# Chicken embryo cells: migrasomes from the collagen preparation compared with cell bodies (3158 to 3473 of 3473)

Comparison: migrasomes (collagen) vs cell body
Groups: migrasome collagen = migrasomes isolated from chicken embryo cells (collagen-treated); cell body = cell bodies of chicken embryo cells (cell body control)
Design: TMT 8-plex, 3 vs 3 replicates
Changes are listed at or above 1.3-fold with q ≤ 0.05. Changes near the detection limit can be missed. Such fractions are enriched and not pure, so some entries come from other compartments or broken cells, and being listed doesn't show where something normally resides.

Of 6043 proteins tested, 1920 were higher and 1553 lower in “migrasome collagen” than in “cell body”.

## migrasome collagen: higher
RPL23, 60S ribosomal protein L23 [E1BY89]  1.6x
NDUFA10, NADH dehydrogenase [ubiquinone] 1 alpha subcomplex subunit 10, mitochondrial [F1NPM6]  1.6x
NDUFS1, NADH-ubiquinone oxidoreductase 75 kDa subunit, mitochondrial [F1NXN8]  1.6x
CCDC28A, Uncharacterized protein [E1BZ94]  1.6x
FAT2, Uncharacterized protein [F1NWT2]  1.6x
CCM2, PID domain-containing protein [E1C144]  1.6x
SDHB, Succinate dehydrogenase [ubiquinone] iron-sulfur subunit, mitochondrial [A0A1D5PIF0]  1.6x
SLC12A2, Uncharacterized protein [A0A1D5PPU2]  1.6x
CIT, Citron Rho-interacting kinase [A0A3Q3AGS2]  1.6x
OGDHL, Transket_pyr domain-containing protein [E1BTL0]  1.6x
IMMP1L, Mitochondrial inner membrane protease subunit [F1P533]  1.5x
PNPLA8, PNPLA domain-containing protein [E1BVG7]  1.5x
KIDINS220, ANK_REP_REGION domain-containing protein [A0A3Q2TZ52]  1.5x
CYP51A1, Uncharacterized protein [A0A1L1RZ69]  1.5x
HAUS1, Uncharacterized protein [Q5ZJG9]  1.5x
PHKG1, Phosphorylase kinase [F1P5T2]  1.5x
RAB4A, Ras-related protein Rab-4 [A0A1D5NWR3]  1.5x
COX6A1, Cytochrome c oxidase subunit [A0A1L1RSG1]  1.5x
BAG5, BAG family molecular chaperone regulator 5 [A0A1D5PX02]  1.5x
ARB2A, Cotranscriptional regulator ARB2A homolog [Q5ZK44]  1.5x
MYO1A, Unconventional myosin-Ia [P47807]  1.5x
NDUFA6, NADH dehydrogenase [ubiquinone] 1 alpha subcomplex subunit 6 [A0A1D5P4B1]  1.5x
PPP2R5A, Serine/threonine protein phosphatase 2A regulatory subunit [E1C5A3]  1.5x
NDUFB10, Complex I-PDSW [E1C6C9]  1.5x
PDE6D, Retinal rod rhodopsin-sensitive cGMP 3',5'-cyclic phosphodiesterase subunit delta [A0A1D5P2A3]  1.5x
CEP85, Uncharacterized protein [A0A1D5PMR7]  1.5x
STEAP4, Uncharacterized protein [E1BUG3]  1.5x
ANXA1, Annexin [F1N9S7]  1.5x
PI4K2A, Phosphatidylinositol 4-kinase type 2 [F1NCQ1]  1.5x
RSU1, Uncharacterized protein [A0A1D5PEW1]  1.5x
CCDC90B, Uncharacterized protein [A0A1L1RQ34]  1.5x
A0A1D5PQZ3, DUF4757 domain-containing protein  1.5x
FGA, Fibrinogen alpha chain [P14448]  1.5x
IL31RA, Uncharacterized protein [A0A1D5PX54]  1.5x
SMPDL3A, Acid sphingomyelinase-like phosphodiesterase [A0A3Q2TWN1]  1.5x
A0A3Q2UBD3, Thioredoxin interacting protein  1.5x
NAPA, Uncharacterized protein [A0A1D5NV75]  1.5x
LOC101749531, Uncharacterized protein [A0A3Q3A7F1]  1.5x
LOC420368, AIG1-type G domain-containing protein [A0A1L1S044]  1.5x
BMPR2, Receptor protein serine/threonine kinase [F6RIN4]  1.5x
LOC429249, Uncharacterized protein [A0A1D5P6F4]  1.5x
MGST3, Uncharacterized protein [E1C297]  1.5x
ABI2, Uncharacterized protein [E1BWJ6]  1.5x
MAGI2, Uncharacterized protein [A0A3Q2UEI2]  1.5x
WBP2NL, GRAM domain-containing protein [F1NGS2]  1.5x
LOC107049545, Cytochrome c oxidase polypeptide Vb [A0A1D5PUI6]  1.5x
SLC38A1, Aa_trans domain-containing protein [F1NYN5]  1.5x
A0A3Q2UN02, Integrin_alpha2 domain-containing protein  1.5x
CTSS, Uncharacterized protein [A0A3Q2TU29]  1.5x
ATP12A, Sodium/potassium-transporting ATPase subunit alpha [F1NZB7]  1.5x
RASSF8, Ras-associating domain-containing protein [A0A3Q2U9R7]  1.5x
SLC7A5, Large neutral amino acids transporter small subunit 1 [A0A142EGP7]  1.5x
COX6C, COX6C domain-containing protein [A0A1D5PN05]  1.5x
BCS1L, BCS1-like protein [A0A1L1RYW1]  1.5x
SERPINE2, SERPIN domain-containing protein [E1BWU2]  1.5x
FMO3, Dimethylaniline monooxygenase [A0A1D5PJW1]  1.5x
NR3C1, Glucocorticoid receptor [A0A1D5PIB1]  1.5x
GUCY1B3, Guanylate cyclase [A0A1D5PG10]  1.5x
ATP5H, ATP synthase subunit d, mitochondrial [E1C658]  1.5x
RBPMS2, RNA-binding protein with multiple splicing 2 [Q9W6I1]  1.5x
UQCRC1, Uncharacterized protein [F1NAC6]  1.5x
ARR3, Arrestin-C [F1NZ38]  1.5x
CAT, Catalase [A0A1D5PPU9]  1.5x
UQCRB, Cytochrome b-c1 complex subunit 7 [A0A3Q2UJ64]  1.5x
NDUFC2, NADH dehydrogenase [ubiquinone] 1 subunit C2 [A0A1D5NUY6]  1.5x
MCM3, DNA replication licensing factor MCM3 [Q5ZMN2]  1.5x
NF1, Neurofibromin [A0A1D5PAD7]  1.5x
RAB33B, Ras-related protein Rab-33B [Q5ZHV1]  1.5x
MCUR1, Uncharacterized protein [E1BZ36]  1.5x
NDUFA8, NADH dehydrogenase [ubiquinone] 1 alpha subcomplex subunit 8 [A0A1D5P3K4]  1.5x
ATP6V0D2, V-type proton ATPase subunit d 2 [Q5ZHL0]  1.5x
MTURN, Maturin [A0A1D5PFS5]  1.5x
MT-CYB, Cytochrome b [P18946]  1.5x
ACP5, Tartrate-resistant acid phosphatase type 5 [A0A1D5PVF8]  1.5x
KCNJ16, Uncharacterized protein [E1BWC5]  1.5x
CDC42, Cell division control protein 42 homolog [Q90694]  1.5x
ATP5C1, ATP synthase subunit gamma [A0A1L1RYK0]  1.5x
ELMO1, ELMO domain-containing protein [Q5ZL97]  1.5x
CFL2, Cofilin-2 [A0A452J7T9]  1.5x
A0A3Q3AGE2, Uncharacterized protein  1.5x
ARHGAP6, Rho GTPase activating protein 6 [A0A3Q2UJH6]  1.5x
LCP1, Uncharacterized protein [A0A3Q2U676]  1.5x
ZADH2, PKS_ER domain-containing protein [F1NSU6]  1.5x
PLEK, Uncharacterized protein [A0A3Q3A5D4]  1.5x
ENPP6, Choline-specific glycerophosphodiester phosphodiesterase [F1NUU6]  1.5x
ATP13A2, Cation_ATPase_N domain-containing protein [A0A1D5P4F4]  1.5x
COX5A, Cytochrome c oxidase polypeptide Va [E1C043]  1.5x
RILPL1, Uncharacterized protein [F1NJ88]  1.5x
ILK, Scaffold protein ILK [Q9DF58]  1.5x
ESYT1, Uncharacterized protein [A0A3Q2U4H1]  1.5x
SDCCAG3, Endosome-associated-trafficking regulator 1 [A0A1L1RLV0]  1.5x
TIMM17B, Mitochondrial import inner membrane translocase subunit TIM17 [F1NM85]  1.5x
GAB1, PH domain-containing protein [F1NHL8]  1.5x
ATP5F1B, ATP synthase F(1) complex catalytic subunit beta, mitochondrial [Q5ZLC5]  1.5x
NDUFS7, Complex I-20kD [F1NYM3]  1.5x
CHP1, Calcineurin B homologous protein 1 [Q5ZM44]  1.5x
AP2A2, AP-2 complex subunit alpha [E1C866]  1.5x
NDUFB4, Complex I-B15 [R4GJH2]  1.5x
CAP2, Adenylyl cyclase-associated protein [E1BZ03]  1.5x
ITIH5, Uncharacterized protein [E1BTM0]  1.5x
ARHGEF6, Rho guanine nucleotide exchange factor 6 [A0A3Q2UDK3]  1.5x
UQCRC2, Uncharacterized protein [F1P582]  1.5x
TNFAIP8L1, Tumor necrosis factor alpha-induced protein 8-like protein 1 [F1NZ26]  1.5x
DSC1, Uncharacterized protein [F1NJD7]  1.5x
MARC1, MOSC domain-containing protein [F1NXH1]  1.5x
SLC25A30, Uncharacterized protein [F1NXC0]  1.5x
PSEN1, Presenilin-1 [Q4JIM4]  1.5x
KIF5C, Kinesin-like protein [F1NE00]  1.5x
WDR35, WD repeat-containing protein 35 [A0A1D5PWS8]  1.5x
RABGAP1L, Rab GTPase-activating protein 1-like [Q5ZJ17]  1.5x
SNTB1, Uncharacterized protein [A0A1D5P6C6]  1.5x
TMCC1, Uncharacterized protein [E1BST3]  1.5x
HOMER3, WH1 domain-containing protein [E1C5K0]  1.5x
SGCB, Beta-sarcoglycan [Q5ZJR7]  1.5x
LNPK, Endoplasmic reticulum junction formation protein lunapark [A0A3Q2U8D7]  1.5x
ATP1B1, Sodium/potassium-transporting ATPase subunit beta [F1NSV6]  1.5x
SEMA5B, Sema domain-containing protein [F1NSD7]  1.5x
TSTD1, Uncharacterized protein [A0A3Q2TUR0]  1.5x
KCTD10, BTB domain-containing protein [F1NW24]  1.4x
CSRP1, Cysteine and glycine-rich protein 1 [P67966]  1.4x
ALOX5, Uncharacterized protein [F1NB65]  1.4x
RAB31, Uncharacterized protein [E1BTI1]  1.4x
PARD3B, Uncharacterized protein [A0A3Q2TVG0]  1.4x
NDUFA9, Epimerase domain-containing protein [Q5ZI00]  1.4x
KPNA2, Importin subunit alpha [A0A1L1RX89]  1.4x
FAP, Dipeptidyl peptidase 4 [F1NDP3]  1.4x
RAB8A, Ras-related protein Rab-8A [Q5F470]  1.4x
XPO6, Importin N-terminal domain-containing protein [A0A1D5PKA8]  1.4x
NDUFS6, zf-CHCC domain-containing protein [E1BQN0]  1.4x
Q90YI1, Ovocalyxin-32  1.4x
STAT3, Signal transducer and activator of transcription 3 [Q6DV79]  1.4x
C9ORF58, Allograft inflammatory factor 1 like [X2J6L4]  1.4x
ESYT2, Uncharacterized protein [A0A1D5P2W2]  1.4x
RASA2, Uncharacterized protein [Q5ZHM9]  1.4x
SYNPO2, PDZ domain-containing protein [F1NH40]  1.4x
NDUFV2, NADH dehydrogenase [ubiquinone] flavoprotein 2, mitochondrial [A0A1D5PI06]  1.4x
RPLP2, 60S acidic ribosomal protein P2 [A0A1D5PMT8]  1.4x
MVB12B, Uncharacterized protein [F1P3Y0]  1.4x
ABCA3, Uncharacterized protein [A0A1D5P0F9]  1.4x
ST5, UDENN domain-containing protein [A0A3Q2U741]  1.4x
CYTH3, Uncharacterized protein [A0A3Q2U511]  1.4x
GBP1, GB1/RHD3-type G domain-containing protein [A0A3Q2TTG8]  1.4x
ERBB3, Receptor protein-tyrosine kinase [A0A1D5PEH0]  1.4x
DIP2C, DMAP_binding domain-containing protein [A0A1D5NU09]  1.4x
FARP2, Uncharacterized protein [E1C5B7]  1.4x
ANKIB1, RBR-type E3 ubiquitin transferase [A0A1D5PZV2]  1.4x
ATP5J2, ATP synthase membrane subunit f [A0A1D5P1J7]  1.4x
PLCB1, 1-phosphatidylinositol 4,5-bisphosphate phosphodiesterase [F1NLL3]  1.4x
RIT1, Uncharacterized protein [H9L1B4]  1.4x
ATP5A1Z, ATP synthase subunit alpha [A0A1D5PN54]  1.4x
TBC1D2B, Rab-GAP TBC domain-containing protein [F1NUZ2]  1.4x
ACTA2, Actin, aortic smooth muscle [F1P476]  1.4x
ARHGEF11, Uncharacterized protein [A0A1D5NWD3]  1.4x
A0A3Q3AFR2, Uncharacterized protein  1.4x
ZC2HC1A, Uncharacterized protein [A0A1D5PFA1]  1.4x
PBK, Protein kinase domain-containing protein [F1NGQ3]  1.4x
LOXL2, Lysyl oxidase homolog 2 [E1C3U7]  1.4x
RHOT2, Mitochondrial Rho GTPase [F1P578]  1.4x
ARF6, ADP-ribosylation factor 6 [P26990]  1.4x
SEPT7, Septin-7 [A0A1D5P7K7]  1.4x
ATL1, GB1/RHD3-type G domain-containing protein [A0A1L1RNI5]  1.4x
SLC15A4, Uncharacterized protein [F1NG54]  1.4x
LSS, Terpene cyclase/mutase family member [A0A1D5PDR0]  1.4x
CLAPS2, AP-2 complex subunit sigma [A0A3Q3A7Y5]  1.4x
MFF, Mitochondrial fission factor [A0A1D5PBQ1]  1.4x
MPC1L, Mitochondrial pyruvate carrier [F1P0W7]  1.4x
LRP1B, Uncharacterized protein [F1NCT3]  1.4x
PARVA, Uncharacterized protein [F1P5V9]  1.4x
FAAH2, Amidase domain-containing protein [R4GK17]  1.4x
EHBP1, EH domain binding protein 1 [A0A3Q3A5N7]  1.4x
DOCK9, Uncharacterized protein [A0A1D5P0V2]  1.4x
TMEM126A, Uncharacterized protein [E1C1X1]  1.4x
HADHA, Enoyl-CoA hydratase [F1NI29]  1.4x
ARHGEF17, DH domain-containing protein [E1C588]  1.4x
HACL1, Uncharacterized protein [F1NYG7]  1.4x
LIMS2, Uncharacterized protein [E1BV80]  1.4x
CLCN3, Chloride channel protein [E1C9F3]  1.4x
MLST8, G protein beta subunit-like [F1NAZ4]  1.4x
ABHD2, AB hydrolase-1 domain-containing protein [F1P1V6]  1.4x
CTNNA1, Uncharacterized protein [E1C7M7]  1.4x
CSNK2B, Casein kinase II subunit beta [P67869]  1.4x
DST, Uncharacterized protein [F1NRP8]  1.4x
CRIP2, Uncharacterized protein [F1N8J8]  1.4x
EVL, Ena/VASP-like protein [F1NYH8]  1.4x
COX7A2L, Uncharacterized protein [A0A1D5NWJ7]  1.4x
DVL2, Uncharacterized protein [A0A1D5NXB2]  1.4x
AGAP1, Uncharacterized protein [A0A3Q2U158]  1.4x
NDUFB6, Complex I-B17 [E1BT94]  1.4x
FOXRED2, Uncharacterized protein [E1C6M2]  1.4x
A0A1D5PEP2, R3H domain and coiled-coil containing 1  1.4x
E1C7F7, SAP domain-containing protein  1.4x
HYAL3, Hyaluronidase [A0A3Q2TZF6]  1.4x
RAB11A, Ras-related protein Rab-11A [Q5ZJN2]  1.4x
PLA2G4A, Phospholipase A2 [A0A1I7Q3Z2]  1.4x
EVI5, Rab-GAP TBC domain-containing protein [A0A1D5PYY0]  1.4x
COPA, Coatomer subunit alpha [H9L3L2]  1.4x
MYO1C, Unconventional myosin-Ic [A0A1D5NWY3]  1.4x
LAMTOR3, Ragulator complex protein LAMTOR3 [Q5ZIP2]  1.4x
LAMTOR1, Late endosomal/lysosomal adaptor and MAPK and MTOR activator 1 [A0A3Q2TWF2]  1.4x
POR, NADPH--cytochrome P450 reductase [F1P2T2]  1.4x
PLBD1, Phospholipase B-like [A0A1D5P1C6]  1.4x
NDUFS5, Complex I-15 kDa [E1C5D2]  1.4x
C22orf39, Uncharacterized protein [A0A1L1RQR8]  1.4x
RPL22, Large ribosomal subunit protein eL22 [Q98TF8]  1.4x
LMOD1, WH2 domain-containing protein [R4GH27]  1.4x
ERBIN, PDZ domain-containing protein [A0A1D5P2M9]  1.4x
NCKIPSD, SH3 domain-containing protein [E1C7M3]  1.4x
MTSS1L, IMD domain-containing protein [E1C750]  1.4x
VPS37C, VPS37 C-terminal domain-containing protein [A0A1D5PXM8]  1.4x
APOOL, MICOS complex subunit MIC27 [Q5ZK55]  1.4x
LRRC1, PDZ domain-containing protein [F1NRK4]  1.4x
MYH10, Nonmuscle myosin heavy chain [Q789A6]  1.4x
ANK2, Uncharacterized protein [A0A1D5P124]  1.4x
LACTB, Uncharacterized protein [F1NMN3]  1.4x
PPP3CB, Serine/threonine-protein phosphatase [Q5ZIM8]  1.4x
PPP2R5E, Serine/threonine protein phosphatase 2A regulatory subunit [F1NLM6]  1.4x
TIMP3, Metalloproteinase inhibitor 3 [P26652]  1.4x
TSPO, Uncharacterized protein [F1NZA2]  1.4x
RWDD3, RWD domain-containing protein 3 [A0A1L1RVB2]  1.4x
LOC776273, 1-phosphatidylinositol 4,5-bisphosphate phosphodiesterase gamma [A0A1D5PER6]  1.4x
GBA2, Non-lysosomal glucosylceramidase [F1NYQ3]  1.4x
RHEB, Uncharacterized protein [A0A1D5PM40]  1.4x
GRK6, G protein-coupled receptor kinase [A0A1D5PXA1]  1.4x
MFSD2B, Uncharacterized protein [F1NUE6]  1.4x
MPDZ, Uncharacterized protein [A0A3Q2TYZ1]  1.4x
PDLIM3, PDZ and LIM domain protein 3 [Q9PU47]  1.4x
FAM210B, DUF1279 domain-containing protein [F1NTV5]  1.4x
DNAJC16, DnaJ homolog subfamily C member 16 [Q5ZKZ4]  1.4x
PHB2, Prohibitin-2 [Q5ZMN3]  1.4x
UQCRHL, Cytochrome b-c1 complex subunit 6 [D0VX28]  1.4x
PXDC1, PX domain-containing protein [E1BVZ1]  1.4x
VAV2, Uncharacterized protein [F1NG51]  1.4x
ITGB6, Integrin beta [E1C6K8]  1.4x
MSN, Moesin [A0A1D5NYK7]  1.4x
DBN1, Drebrin [P18302]  1.4x
NDUFA5, Complex I subunit B13 [E1BRT9]  1.4x
C11H19orf12, Uncharacterized protein [A0A3Q2TS17]  1.4x
CTNNB1, Uncharacterized protein [A0A1D5NYE8]  1.4x
EXOG, Uncharacterized protein [F1NCN1]  1.4x
DEFB4A, Uncharacterized protein [A0A140T8H4]  1.4x
DNM1, Dynamin GTPase [A0A3Q2U1D7]  1.4x
SFXN1, Sidoreflexin [A0A1D5PGI3]  1.4x
CYP2W1, Uncharacterized protein [E1C495]  1.4x
RAI14, ANK_REP_REGION domain-containing protein [E1C6R7]  1.4x
CMTM4, MARVEL domain-containing protein [F1P203]  1.4x
ROCK2, Rho-associated protein kinase 2 [A0A1D5NWB8]  1.4x
K-CAM, B-cadherin [P33145]  1.4x
C1H3ORF38, Chromosome 3 open reading frame 38 [E1C7U8]  1.4x
SPRYD3, B30.2/SPRY domain-containing protein [A0A1D5PX56]  1.4x
SRP14, Signal recognition particle 14 kDa protein [Q5ZIE3]  1.4x
CTNND1, Uncharacterized protein [A0A3Q2UEG2]  1.3x
STXBP5, Uncharacterized protein [A0A3Q2U138]  1.3x
SLC25A10, Uncharacterized protein [A0A1D5NUX8]  1.3x
UBAP2, Uncharacterized protein [A0A1D5PPF3]  1.3x
TMED8, GOLD domain-containing protein [F7AKS0]  1.3x
FAM65A, PL48 domain-containing protein [A0A3Q2U2G0]  1.3x
TTC7A, Uncharacterized protein [E1C895]  1.3x
ST3GAL2, Uncharacterized protein [F1NGY0]  1.3x
PPP4R3B, SMK-1 domain-containing protein [A0A1D5PRX6]  1.3x
ANXA7, Annexin [E1C1D1]  1.3x
UGT8L, UDP-glucuronosyltransferase [F1NQS8]  1.3x
A0A3Q3AY42, J domain-containing protein  1.3x
ATP6V1B2, Vacuolar proton pump subunit B [A0A1D5PP57]  1.3x
SQLE, Squalene monooxygenase [A0A1D5NWK3]  1.3x
RAB1B, Uncharacterized protein [A0A1D5PE33]  1.3x
CDK1, Cyclin-dependent kinase 1 [F1NBD7]  1.3x
SDHD, Succinate dehydrogenase [ubiquinone] cytochrome b small subunit [F1NKK6]  1.3x
COLGALT1, Uncharacterized protein [A0A1D5P6H9]  1.3x
APPL2, Uncharacterized protein [A0A3Q2TYX8]  1.3x
ECSIT, Evolutionarily conserved signaling intermediate in Toll pathway, mitochondrial [A0A1D5PDN2]  1.3x
AFAP1, Actin filament-associated protein 1 [E1C282]  1.3x
CALD1, Caldesmon [P12957]  1.3x
PARVB, Uncharacterized protein [E1C891]  1.3x
SLC25A15, Uncharacterized protein [Q5ZIW6]  1.3x
LOC415852, Sulfotransferase [E1BYE0]  1.3x
RAB3IL1, Sec2p domain-containing protein [E1C3B3]  1.3x
NDUFS2, Complex I-49kD [A0A1D5PBM6]  1.3x
TMEM65, Uncharacterized protein [A0A3Q2UB54]  1.3x
DHRS11, Dehydrogenase/reductase SDR family member 11 [Q71R50]  1.3x
UFSP2, Ufm1-specific protease 2 [F1NUY9]  1.3x
ABHD17A, Hydrolase_4 domain-containing protein [A0A1D5P875]  1.3x
USP48, Ubiquitin carboxyl-terminal hydrolase 48 [Q5ZM45]  1.3x
KCNAB2, K(+) channel subunit beta-2 [A0A3Q2U9T0]  1.3x
MIB1, RING-type E3 ubiquitin transferase [E1C2G3]  1.3x
LEMD2, LEM domain-containing protein [E1C2H4]  1.3x
ACAA1, Uncharacterized protein [F1NB64]  1.3x
ATP2A3, Sarcoplasmic/endoplasmic reticulum calcium ATPase 3 [Q9YGL9]  1.3x
CSNK2A1, Casein kinase II subunit alpha [P21868]  1.3x
RAB22A, Uncharacterized protein [Q5ZLB8]  1.3x
GTPBP1, GTP-binding protein 1 [A0A1D5P2N4]  1.3x
UBASH3B, Uncharacterized protein [A0A1D5P6X3]  1.3x
HADHB, Hydroxyacyl-CoA dehydrogenase trifunctional multienzyme complex subunit beta [E1BTT4]  1.3x
GPD2, Glycerol-3-phosphate dehydrogenase [F1NCA2]  1.3x
VDAC1, Voltage-dependent anion-selective channel protein 1 [E1BYN7]  1.3x
TBC1D4, Uncharacterized protein [A0A1D5NW49]  1.3x
MAP3K5, Mitogen-activated protein kinase kinase kinase [A0A1D5PTJ8]  1.3x
EXOC4, Exocyst complex component Sec8 [A0A3Q2UC94]  1.3x
KIAA1524, Uncharacterized protein [F1NEH4]  1.3x
PTGES2, Microsomal prostaglandin E synthase 2 [A0A1D5PE83]  1.3x
ARHGAP18, Rho-GAP domain-containing protein [A0A1D5PSK2]  1.3x
MTFP1, Mitochondrial 18 kDa protein [A0A1D5P0R4]  1.3x
RAB5C, Ras-related protein Rab-5C [Q98932]  1.3x
WASF2, Wiskott-Aldrich syndrome protein family member [H9L0D7]  1.3x
HBE1, Beta-H globin [Q90864]  1.3x
NLRX1, NACHT domain-containing protein [E1C894]  1.3x
RPLP0, Large ribosomal subunit protein uL10 [P47826]  1.3x
TRIM2, Uncharacterized protein [F1NEW3]  1.3x
CECR5, Uncharacterized protein [A0A1D5PY73]  1.3x
SMPD1, Metallophos domain-containing protein [A0A1D5P946]  1.3x
USP16, Ubiquitin carboxyl-terminal hydrolase 16 [E1C214]  1.3x
VEGFA, Vascular endothelial growth factor A [A0A1D5PM86]  1.3x
ADHFE1, Alcohol dehydrogenase iron-containing protein 1 [A0A1D5PNX0]  1.3x
C8H1orf27, Protein odr-4 homolog [A0A1D5P804]  1.3x
IQGAP2, Uncharacterized protein [E1C2F9]  1.3x
L3HYPDH, Trans-3-hydroxy-L-proline dehydratase [E1BSN3]  1.3x
NCKAP1, Uncharacterized protein [E1C6G9]  1.3x